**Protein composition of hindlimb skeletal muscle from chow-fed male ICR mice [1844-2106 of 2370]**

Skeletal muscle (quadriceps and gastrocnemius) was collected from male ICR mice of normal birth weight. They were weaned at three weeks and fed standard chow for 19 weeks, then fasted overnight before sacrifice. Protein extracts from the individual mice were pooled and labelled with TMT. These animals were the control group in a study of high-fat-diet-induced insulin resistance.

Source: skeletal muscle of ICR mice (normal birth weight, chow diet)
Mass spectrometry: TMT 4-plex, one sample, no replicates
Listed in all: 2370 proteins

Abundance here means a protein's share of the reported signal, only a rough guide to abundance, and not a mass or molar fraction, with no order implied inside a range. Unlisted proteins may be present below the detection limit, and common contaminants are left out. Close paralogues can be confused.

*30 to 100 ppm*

| Gene | Protein |
| --- | --- |
| Acsf2 | Medium-chain acyl-CoA ligase ACSF2, mitochondrial |
| Afdn | Afadin |
| Akap1 | A-kinase anchor protein 1, mitochondrial |
| Akt2 | RAC-beta serine/threonine-protein kinase |
| Aldh1l1 | Cytosolic 10-formyltetrahydrofolate dehydrogenase |
| Aldh3a2 | Aldehyde dehydrogenase family 3 member A2 |
| Alg9 | Alpha-1,2-mannosyltransferase ALG9 |
| Ap1m1 | AP-1 complex subunit mu-1 |
| Arl6ip5 | PRA1 family protein 3 |
| Arpc5l | Actin-related protein 2/3 complex subunit 5-like protein |
| Arrb1 | Beta-arrestin-1 |
| Art1 | GPI-linked NAD(P)(+)--arginine ADP-ribosyltransferase 1 |
| Ate1 | Arginyl-tRNA--protein transferase 1 |
| Atg7 | Ubiquitin-like modifier-activating enzyme ATG7 |
| Atl3 | Atlastin-3 |
| Atp1b3 | Sodium/potassium-transporting ATPase subunit beta-3 |
| Atp5mj | ATP synthase F(0) complex subunit j, mitochondrial |
| Babam1 | BRISC and BRCA1-A complex member 1 |
| Bag6 | Large proline-rich protein BAG6 |
| Bola3 | BolA-like protein 3 |
| C2cd2 | C2 domain-containing protein 2 |
| Capg | Macrophage-capping protein |
| Ccdc22 | Coiled-coil domain-containing protein 22 |
| Ccdc88c | Protein Daple |
| Ccdc93 | Coiled-coil domain-containing protein 93 |
| Cdk5rap3 | CDK5 regulatory subunit-associated protein 3 |
| Cenpv | Centromere protein V |
| Chmp2a | Charged multivesicular body protein 2a |
| Ckap4 | Cytoskeleton-associated protein 4 |
| Clptm1 | Putative lipid scramblase CLPTM1 |
| Clu | Clusterin |
| Coro1b | Coronin-1B |
| Coro1c | Coronin-1C |
| Cox7a2l | Cytochrome c oxidase subunit 7A2-like, mitochondrial |
| Csad | Cysteine sulfinic acid decarboxylase |
| Cst3 | Cystatin-C |
| Cstb | Cystatin-B |
| Dars2 | Aspartate--tRNA ligase, mitochondrial |
| Dbnl | Drebrin-like protein |
| Dcaf7 | DDB1- and CUL4-associated factor 7 |
| Dhrs1 | Dehydrogenase/reductase SDR family member 1 |
| Dhx9 | ATP-dependent RNA helicase A |
| Dnajb2 | DnaJ homolog subfamily B member 2 |
| Dpep1 | Dipeptidase 1 |
| Dync1li2 | Cytoplasmic dynein 1 light intermediate chain 2 |
| Edf1 | Endothelial differentiation-related factor 1 |
| Ehd3 | EH domain-containing protein 3 |
| Eif2b2 | Translation initiation factor eIF2B subunit beta |
| Emc4 | ER membrane protein complex subunit 4 |
| Emc8 | ER membrane protein complex subunit 8 |
| Entpd2 | Ectonucleoside triphosphate diphosphohydrolase 2 |
| Ermp1 | Endoplasmic reticulum metallopeptidase 1 |
| FAM120A | Constitutive coactivator of PPAR-gamma-like protein 1 |
| Fdxr | NADPH:adrenodoxin oxidoreductase, mitochondrial |
| Fyco1 | FYVE and coiled-coil domain-containing protein 1 |
| Get4 | Golgi to ER traffic protein 4 homolog |
| Gga1 | ADP-ribosylation factor-binding protein GGA1 |
| Ggt5 | Glutathione hydrolase 5 proenzyme |
| Gns | N-acetylglucosamine-6-sulfatase |
| Gpt2 | Alanine aminotransferase 2 |
| Gucy1b1 | Guanylate cyclase soluble subunit beta-1 |
| Hddc2 | 5'-deoxynucleotidase HDDC2 |
| Hectd1 | E3 ubiquitin-protein ligase HECTD1 |
| Hip1 | Huntingtin-interacting protein 1 |
| Hk1 | Hexokinase-1 |
| Hnrnph2/Hnrnph1 | Heterogeneous nuclear ribonucleoprotein H2 |
| Hnrnpll | Heterogeneous nuclear ribonucleoprotein L-like |
| Hp1bp3 | Heterochromatin protein 1-binding protein 3 |
| Iba57 | Iron-sulfur cluster assembly factor IBA57, mitochondrial |
| Igfn1 | Immunoglobulin-like and fibronectin type III domain-containing protein 1 |
| Isca2 | Iron-sulfur cluster assembly 2 homolog, mitochondrial |
| Itih3 | Inter-alpha-trypsin inhibitor heavy chain H3 |
| Khdrbs1/Khdrbs2 | KH domain-containing, RNA-binding, signal transduction-associated protein 1 |
| Lamp2 | Lysosome-associated membrane glycoprotein 2 |
| Lbr | Delta(14)-sterol reductase LBR |
| Ldhd | Probable D-lactate dehydrogenase, mitochondrial |
| Lrp1 | Prolow-density lipoprotein receptor-related protein 1 |
| Lrrc57 | Leucine-rich repeat-containing protein 57 |
| Lsm4 | U6 snRNA-associated Sm-like protein LSm4 |
| Luc7l2 | Putative RNA-binding protein Luc7-like 2 |
| Maip1 | m-AAA protease-interacting protein 1, mitochondrial |
| Map3k20 | Mitogen-activated protein kinase kinase kinase 20 |
| Mapt | Microtubule-associated protein tau |
| Mfn2 | Mitofusin-2 |
| Mix23 | Protein MIX23 |
| Mknk1 | MAP kinase-interacting serine/threonine-protein kinase 1 |
| Mrpl13 | Large ribosomal subunit protein uL13m |
| Mrpl19 | Large ribosomal subunit protein bL19m |
| Mrpl22 | Large ribosomal subunit protein uL22m |
| Mrpl3 | Large ribosomal subunit protein uL3m |
| Mrpl4 | Large ribosomal subunit protein uL4m |
| Mrpl53 | Large ribosomal subunit protein mL53 |
| Mrpl58 | Large ribosomal subunit protein mL62 |
| Mtch1 | Mitochondrial carrier homolog 1 |
| Mtfp1 | Mitochondrial fission process protein 1 |
| Mtpn | Myotrophin |
| Myh11 | Myosin-11 |
| Naalad2 | N-acetylated-alpha-linked acidic dipeptidase 2 |
| Nadk2 | NAD kinase 2, mitochondrial |
| Nck1 | SH2/SH3 adapter protein Nck1 |
| Ndufaf5 | Arginine-hydroxylase NDUFAF5, mitochondrial |
| Neu2 | Sialidase-2 |
| Nexn | Nexilin |
| Niban1 | Protein Niban 1 |
| Nme3 | Nucleoside diphosphate kinase 3 |
| Nol3 | Nucleolar protein 3 |
| Npl | N-acetylneuraminate lyase |
| Nt5c | 5'(3')-deoxyribonucleotidase, cytosolic type |
| Nucb1 | Nucleobindin-1 |
| Nudt16 | U8 snoRNA-decapping enzyme |
| Nudt2 | Bis(5'-nucleosyl)-tetraphosphatase [asymmetrical] |
| Obsl1 | Obscurin-like protein 1 |
| Ociad1 | OCIA domain-containing protein 1 |
| Osbpl1a | Oxysterol-binding protein-related protein 1 |
| Pacs1 | Phosphofurin acidic cluster sorting protein 1 |
| Pak2 | Serine/threonine-protein kinase PAK 2 |
| Pakap | PALM2-AKAP2 fusion protein |
| Pbdc1 | Protein PBDC1 |
| Pdcl3 | Phosducin-like protein 3 |
| Pecam1 | Platelet endothelial cell adhesion molecule |
| Pecr | Peroxisomal trans-2-enoyl-CoA reductase |
| Pgam5 | Serine/threonine-protein phosphatase PGAM5, mitochondrial |
| Pggt1b | Geranylgeranyl transferase type-1 subunit beta |
| Pla2g4e | Cytosolic phospholipase A2 epsilon |
| Pla2g7 | Platelet-activating factor acetylhydrolase |
| Poldip2 | Polymerase delta-interacting protein 2 |
| Ppp3cc | Serine/threonine-protein phosphatase 2B catalytic subunit gamma isoform |
| Prkacb | cAMP-dependent protein kinase catalytic subunit beta |
| Prpf19 | Pre-mRNA-processing factor 19 |
| Prpsap2 | Phosphoribosyl pyrophosphate synthase-associated protein 2 |
| Prr33 | Proline-rich protein 33 |
| Psmb2 | Proteasome subunit beta type-2 |
| Pxn | Paxillin |
| Qki | KH domain-containing RNA-binding protein QKI |
| Rab3gap2 | Rab3 GTPase-activating protein non-catalytic subunit |
| Rbm8a | RNA-binding protein 8A |
| Rbp4 | Retinol-binding protein 4 |
| Rcn2 | Reticulocalbin-2 |
| Rcn3 | Reticulocalbin-3 |
| Rhot1 | Mitochondrial Rho GTPase 1 |
| Rpa1 | Replication protein A 70 kDa DNA-binding subunit |
| Rpl18a | Large ribosomal subunit protein eL20 |
| Rpl3 | Large ribosomal subunit protein uL3 |
| Rps17 | Small ribosomal subunit protein eS17 |
| Rps27 | Small ribosomal subunit protein eS27 |
| Rragc/Rragd | Ras-related GTP-binding protein C |
| Rufy1 | RUN and FYVE domain-containing protein 1 |
| Rwdd1 | RWD domain-containing protein 1 |
| Safb | Scaffold attachment factor B1 |
| Sbds | Ribosome maturation protein SBDS |
| Scn4a | Sodium channel protein type 4 subunit alpha |
| Scrn2 | Secernin-2 |
| Sec24a | Protein transport protein Sec24A |
| Sel1l | Protein sel-1 homolog 1 |
| Selenof | Selenoprotein F |
| Sema7a | Semaphorin-7A |
| Sephs1 | Selenide, water dikinase 1 |
| Sfxn3 | Sideroflexin-3 |
| Sgcg | Gamma-sarcoglycan |
| Slc25a42 | Mitochondrial coenzyme A transporter SLC25A42 |
| Slc25a46 | Mitochondrial outer membrane protein SLC25A46 |
| Smap1 | Stromal membrane-associated protein 1 |
| Smox | Spermine oxidase |
| Snrpg | Small nuclear ribonucleoprotein G |
| Snx27 | Sorting nexin-27 |
| Sqor | Sulfide:quinone oxidoreductase, mitochondrial |
| Srrt | Serrate RNA effector molecule homolog |
| Srsf6 | Serine/arginine-rich splicing factor 6 |
| Ssr4 | Translocon-associated protein subunit delta |
| Stk38 | Serine/threonine-protein kinase 38 |
| Stx4 | Syntaxin-4 |
| Stxbp3 | Syntaxin-binding protein 3 |
| Taco1 | Translational activator of cytochrome c oxidase 1 |
| Tatdn1 | Deoxyribonuclease TATDN1 |
| Tbc1d17 | TBC1 domain family member 17 |
| Tcea1 | Transcription elongation factor A protein 1 |
| Tmx1 | Thioredoxin-related transmembrane protein 1 |
| Trnt1 | CCA tRNA nucleotidyltransferase 1, mitochondrial |
| Tsfm | Elongation factor Ts, mitochondrial |
| Tsnax | Translin-associated protein X |
| Ubac1 | Ubiquitin-associated domain-containing protein 1 |
| Vps26a | Vacuolar protein sorting-associated protein 26A |
| Vps26b | Vacuolar protein sorting-associated protein 26B |
| Vps37c | Vacuolar protein sorting-associated protein 37C |
| Vwa1 | von Willebrand factor A domain-containing protein 1 |
| Xrcc6 | X-ray repair cross-complementing protein 6 |
| Ybx1 | Y-box-binding protein 1 |
| Zyx | Zyxin |

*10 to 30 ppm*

| Gene | Description |
| --- | --- |
| Abcd3 | ATP-binding cassette sub-family D member 3 |
| Actc1/Acta2/Actg2 | Actin, alpha cardiac muscle 1 |
| Actr2 | Actin-related protein 2 |
| Add1 | Alpha-adducin |
| Adhfe1 | Hydroxyacid-oxoacid transhydrogenase, mitochondrial |
| Aip | AH receptor-interacting protein |
| Amacr | Alpha-methylacyl-CoA racemase |
| Asah1 | Acid ceramidase |
| Aup1 | Lipid droplet-regulating VLDL assembly factor AUP1 |
| Bnip3 | BCL2/adenovirus E1B 19 kDa protein-interacting protein 3 |
| Capza2 | F-actin-capping protein subunit alpha-2 |
| Clint1 | Clathrin interactor 1 |
| Comp | Cartilage oligomeric matrix protein |
| Cps1 | Carbamoyl-phosphate synthase [ammonia], mitochondrial |
| Crbn | Protein cereblon |
| Cyth1/Cyth3/Cyth2 | Cytohesin-1 |
| Drg1 | Developmentally-regulated GTP-binding protein 1 |
| Emc3 | ER membrane protein complex subunit 3 |
| Epm2aip1 | EPM2A-interacting protein 1 |
| Esyt2 | Extended synaptotagmin-2 |
| Faf1 | FAS-associated factor 1 |
| Fahd2a | Oxaloacetate tautomerase Fahd2a, mitochondrial |
| Fbln5 | Fibulin-5 |
| Fnta | Protein farnesyltransferase/geranylgeranyltransferase type-1 subunit alpha |
| Gapvd1 | GTPase-activating protein and VPS9 domain-containing protein 1 |
| Gfm2 | Ribosome-releasing factor 2, mitochondrial |
| Gipc1 | PDZ domain-containing protein GIPC1 |
| Golga3 | Golgin subfamily A member 3 |
| Gpld1 | Phosphatidylinositol-glycan-specific phospholipase D |
| Hikeshi | Protein Hikeshi |
| Hprt1 | Hypoxanthine-guanine phosphoribosyltransferase |
| Hsd17b11/Hsd17b13 | Estradiol 17-beta-dehydrogenase 11 |
| Inhca | Inhibitor of carbonic anhydrase |
| Ipo7 | Importin-7 |
| Ipo9 | Importin-9 |
| Klc1 | Kinesin light chain 1 |
| Lhpp | Phospholysine phosphohistidine inorganic pyrophosphate phosphatase |
| Lnpep | Leucyl-cystinyl aminopeptidase |
| Lsm8 | U6 snRNA-associated Sm-like protein LSm8 |
| Maoa | Amine oxidase [flavin-containing] A |
| Map1b | Microtubule-associated protein 1B |
| Mettl13 | eEF1A lysine and N-terminal methyltransferase |
| Mrpl40 | Large ribosomal subunit protein mL40 |
| Mrps23 | Small ribosomal subunit protein mS23 |
| Mrps26 | Small ribosomal subunit protein mS26 |
| Myoz3 | Myozenin-3 |
| Naxd | ATP-dependent (S)-NAD(P)H-hydrate dehydratase |
| Numa1 | Nuclear mitotic apparatus protein 1 |
| Optn | Optineurin |
| P4ha1 | Prolyl 4-hydroxylase subunit alpha-1 |
| Pex19 | Peroxisomal biogenesis factor 19 |
| Ppie | Peptidyl-prolyl cis-trans isomerase E |
| Ppp2r5e | Serine/threonine-protein phosphatase 2A 56 kDa regulatory subunit epsilon isoform |
| Puf60 | Poly(U)-binding-splicing factor PUF60 |
| Pym1 | Partner of Y14 and mago |
| Rab22a | Ras-related protein Rab-22A |
| Rab9a | Ras-related protein Rab-9A |
| Rap2b/Rap2a | Ras-related protein Rap-2b |
| Ruvbl2 | RuvB-like 2 |
| S100a9 | Protein S100-A9 |
| Sdf2 | Stromal cell-derived factor 2 |
| Serping1 | Plasma protease C1 inhibitor |
| Setd3 | Actin-histidine N-methyltransferase |
| Sirt5 | NAD-dependent protein deacylase sirtuin-5, mitochondrial |
| Snf8 | Vacuolar-sorting protein SNF8 |
| Snrpc | U1 small nuclear ribonucleoprotein C |
| Stx7 | Syntaxin-7 |
| Tbc1d4 | TBC1 domain family member 4 |
| Tbce | Tubulin-specific chaperone E |
| Tkfc | Triokinase/FMN cyclase |
| Tm9sf2 | Transmembrane 9 superfamily member 2 |
| Tsg101 | Tumor susceptibility gene 101 protein |
| Ttc19 | Tetratricopeptide repeat protein 19, mitochondrial |
| Ufsp2 | Ufm1-specific protease 2 |
| Upf1 | Regulator of nonsense transcripts 1 |